# Apcs, Serum amyloid P-component in Rattus norvegicus

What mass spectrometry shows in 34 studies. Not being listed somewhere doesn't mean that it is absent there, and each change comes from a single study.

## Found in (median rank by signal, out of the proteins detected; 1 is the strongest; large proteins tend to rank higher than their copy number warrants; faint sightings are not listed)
• intestinal fluid  #130 of 480 (1 study)
• blood plasma  #100 of 230 (3 studies, 98 to 110)
• urine  #400 of 1900 (1 study)
• cerebrospinal fluid  #340 of 730 (2 studies, 290 to 400)
• liver  #840 of 2900 (12 studies, middle half 710 to 1000)
• skin  #440 of 780 (1 study)
• bronchoalveolar lavage fluid  #720 of 1100 (1 study)
• heart  #1900 of 6400 (3 studies, 1300 to 3600)
• lung  #2400 of 7600 (2 studies, 2300 to 2400)
• ovary  #1500 of 2400 (1 study)
• cochlea  #1400 of 2000 (1 study)
• right atrium  #2300 of 5700 (1 study)
• left atrium  #2300 of 5600 (1 study)
• right ventricle  #2300 of 5300 (1 study)
• heart left ventricle  #2100 of 3900 (1 study)
• left ventricle  #2600 of 5400 (1 study)
• kidney  #3300 of 7300 (3 studies, 3000 to 4000)
• heart primordium  #4200 of 7200 (1 study)
• kidney tubules  #4000 of 5900 (1 study)

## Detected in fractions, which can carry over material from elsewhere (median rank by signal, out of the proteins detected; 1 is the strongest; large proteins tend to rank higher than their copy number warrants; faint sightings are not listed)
• blood plasma, depleted of abundant proteins  #100 of 2900 (2 studies, 66 to 140)

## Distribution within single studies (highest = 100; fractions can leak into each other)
• liver 100, heart 12, lung 8, testis 6, down to spleen 5

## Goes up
• lung tissue of rats; 3 h after oleic acid vs before treatment: 3.6× (n=3)
• lung tissue of rats; 6 h after oleic acid vs before treatment: 3.7× (n=3)
• lung tissue of rats; 24 h after oleic acid vs before treatment: 3.4× (n=3)
• spinal cord of adult Sprague-Dawley rats; cryoapplication spinal cord injury site vs intact (15 h): 6× (n=2)

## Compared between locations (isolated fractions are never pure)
• Rattus norvegicus; brain vs liver: quantified only in liver (n=3)
• femoral bone tissue of rats; defect callus with scaffold vs contralateral bone, non-diabetic rats, 21 days: 2.2× lower (n=4)
• femoral bone tissue of rats; defect callus with scaffold vs contralateral bone, diabetic rats, 21 days: 1.6× lower (n=4)
• Rattus norvegicus; lung vs kidney: 1.6× higher (n=4)
• Rattus norvegicus; testis vs liver, both fresh frozen: 13× lower (n=4)